# Anionic phospholipids and gangliosides in fibrotic versus mildly diseased tricuspid aortic valve tissue from women

Tricuspid aortic valves from female patients with fibro-calcific aortic valve disease were dissected into fibrotic and mildly diseased regions after surgical removal. Fibrotic regions are thickened by extracellular matrix laid down by activated valve interstitial cells. A targeted negative-ion LC-SRM panel of phosphatidylserines, phosphatidylinositols, phosphatidylglycerols, cardiolipins and GM3 gangliosides was quantified against class-matched internal standards.

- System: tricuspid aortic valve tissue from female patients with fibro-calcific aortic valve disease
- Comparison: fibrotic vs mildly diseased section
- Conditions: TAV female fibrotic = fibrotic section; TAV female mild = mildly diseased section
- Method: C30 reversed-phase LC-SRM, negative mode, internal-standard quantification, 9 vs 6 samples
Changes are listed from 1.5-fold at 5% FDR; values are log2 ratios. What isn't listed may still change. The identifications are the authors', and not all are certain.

Of 64 compounds compared, 4 were higher and none lower in “TAV female fibrotic” than in “TAV female mild”.

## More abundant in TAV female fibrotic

| name | log2 fold change | replicates agreeing |
| --- | --- | --- |
| GM3 34:2;O2 | +2.2 | 9/9 |
| GM3 36:2;O2 | +1.9 | 9/9 |
| PI 17:0_18:2 | +1.1 | 9/9 |
| PI 16:0_22:6 | +0.8 | 9/9 |

Few species in this panel differ between the two stages. The clearest increases are in two GM3 gangliosides with short combined chains, GM3 34:2;O2 and GM3 36:2;O2, together with PI 17:0_18:2 and PI 16:0_22:6.